cyt-20 (Valine--tRNA ligase, mitochondrial) in Neurospora crassa

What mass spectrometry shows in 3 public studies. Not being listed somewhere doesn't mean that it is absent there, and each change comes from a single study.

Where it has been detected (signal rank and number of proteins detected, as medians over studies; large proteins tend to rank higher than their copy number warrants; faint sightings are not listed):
• mycelium [rank 83 of 3600 (1 study)]
• cultured cells [rank 130 of 3200 (2 studies, 120 to 130)]
• conidia [rank 200 of 3600 (1 study)]